== Mus musculus Phospholemman (Fxyd1) ==

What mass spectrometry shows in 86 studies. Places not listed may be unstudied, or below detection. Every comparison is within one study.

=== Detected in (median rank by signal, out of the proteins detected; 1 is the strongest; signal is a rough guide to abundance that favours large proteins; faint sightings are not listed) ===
cardiomyocytes: no. 300 of 5500 (3 studies, 280 to 3900)
right ventricle: no. 490 of 3400 (2 studies, 460 to 530)
left ventricle: no. 580 of 4600 (3 studies, 270 to 680)
skeletal muscle: no. 540 of 3200 (8 studies, middle half 430 to 600)
primary hepatocytes: no. 830 of 4900 (2 studies, 120 to 1500)
hepatocytes: no. 840 of 4900 (2 studies, 350 to 1300)
liver: no. 880 of 5300 (32 studies, middle half 490 to 1100)
gastrocnemius muscle: no. 750 of 3800 (4 studies, 200 to 870)
hypothalamus: no. 1000 of 6700 (4 studies, 570 to 4900)
dorsal root ganglion: no. 1200 of 8800 (2 studies, 1000 to 1400)
spinal cord: no. 960 of 5400 (2 studies, 600 to 1300)
brown adipose tissue: no. 1100 of 5300 (4 studies, 840 to 1400)
frontal cortex: no. 1000 of 4000 (2 studies, 580 to 1400)
corpus callosum: no. 1100 of 4500 (1 study)
quadriceps muscle: no. 1200 of 4400 (2 studies, 820 to 1500)
epididymal white adipose tissue: no. 1500 of 6700 (2 studies, 1500 to 1600)
aorta: no. 1200 of 4000 (2 studies, 710 to 1800)
subcutaneous white adipose tissue: no. 1700 of 6900 (2 studies, 1400 to 2000)
sciatic nerve: no. 1800 of 6700 (4 studies, 1200 to 2500)
muscle-tendon junction: no. 1400 of 3400 (1 study)
prostate: no. 1400 of 3100 (2 studies, 1100 to 1700)
glomerulus: no. 2200 of 7200 (2 studies, 1500 to 2900)
left atrium: no. 1900 of 5300 (2 studies, 510 to 3200)
right atrium: no. 1900 of 5500 (2 studies, 650 to 3200)
lung: no. 3100 of 8400 (3 studies, 1800 to 4600)
heart left ventricle: no. 2300 of 4000 (2 studies, 1600 to 3000)
embryonic fibroblasts: no. 3500 of 8500 (2 studies, 1600 to 5300)
hippocampal graft (Homo sapiens with Mus musculus): no. 3400 of 7600 (1 study)
tendon: no. 2400 of 3600 (1 study)
ovary: no. 3200 of 5900 (1 study)
forebrain: no. 3700 of 7600 (1 study)
kidney: no. 3900 of 7900 (3 studies, 3700 to 4400)
spleen: no. 4300 of 8100 (3 studies, 4000 to 5500)

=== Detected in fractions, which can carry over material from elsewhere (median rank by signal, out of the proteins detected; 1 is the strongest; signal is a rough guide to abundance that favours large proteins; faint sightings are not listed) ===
brain, extracellular vesicles: no. 360 of 3700 (1 study)
hippocampus, synaptosomes: no. 1100 of 8100 (1 study)
hippocampus, cytosol: no. 1700 of 7800 (1 study)
cerebral cortex, synaptosomes: no. 1800 of 8100 (1 study)

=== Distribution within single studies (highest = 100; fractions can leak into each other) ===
dorsal root ganglion 100, sciatic nerve 99, dorsal spinal cord 76, paw skin 9
cerebellum 100, olfactory bulb 49, tectum 43, striatum 42, down to hippocampus 36

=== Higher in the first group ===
brain of C57BL/6J mice; 4 weeks vs 1 week of age: 6.6x (n=9)
brain of C57BL/6J mice; 8 weeks vs 4 weeks of age: 1.5x (n=10)
corpus callosum of mice; lysolecithin lesion at 14 dpi vs no injection: 1.7x (n=5)
cultured dorsal root ganglion explants of adult wild-type mice; oxaliplatin (50 uM, 48 h) vs vehicle: 2.4x (n=4)
hippocampus of adult mice; type 2 diabetes (DMSO vehicle) vs healthy control: 1.7x (n=4)
liver of male C57BL/6J mice; cold (5 °C) vs thermoneutral (30 °C), 3 weeks: 1.6x (n=8)
quiescent primary lung fibroblasts from mice, grown to confluence in culture; 32 °C vs 37 °C, both in 350 mOsm/l medium: 2.1x (n=2)
sciatic nerve of C57BL/6J mice; 14-week-old vs 4-week-old females: 1.6x (n=3)
subcutaneous white adipose tissue of male C57BL/6J mice; cold (5 °C) vs thermoneutral (30 °C), 3 weeks: 1.7x (n=5)

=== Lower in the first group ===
ultrapure mitochondria isolated from liver of adult male C57BL/6N mice on a chow diet; IMT vs vehicle, both on a chow diet: 1.7x (n=3)
liver of mice; advanced NASH (fibrotic) vs normal: 1.6x (n=8)

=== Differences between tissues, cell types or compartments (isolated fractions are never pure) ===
Mus musculus; cerebellum vs frontal cortex: 2.2x higher (n=8)
heart tissue of mice; left atrium vs left ventricle: quantified only in left atrium (n=3)
soleus muscle of mice, dissected into parts; tendon vs central muscle: 2.9x lower (n=4)
soleus muscle of mice, dissected into parts; tendon vs muscle-tendon junction: 2.1x lower (n=4)

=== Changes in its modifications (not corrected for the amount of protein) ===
S82 phosphorylation (Q9Z239): mouse 3T3-L1 adipocytes differentiated in culture; dexamethasone vs untreated, both insulin-stimulated: 2x higher (n=4)
S82 phosphorylation (Q9Z239): mouse 3T3-L1 adipocytes differentiated in culture; dexamethasone vs untreated, both unstimulated: 3.4x higher (n=4)
S83 phosphorylation (Q9Z239): cortex of 4-6 week-old mice; TrkC D240A;D242A knock-in vs wild type: 1.3x lower (n=4)
S83 phosphorylation (Q9Z239): ULK1/ULK2 double knockout mouse embryonic fibroblasts; HBSS starvation (1 h) vs fed DMEM, in ULK1-re-expressing cells: 2.9x lower (n=5)
S83 phosphorylation (Q9Z239): quiescent primary lung fibroblasts from mice, grown to confluence in culture; 32 °C vs 37 °C, both in 350 mOsm/l medium: 1.7x higher (n=2)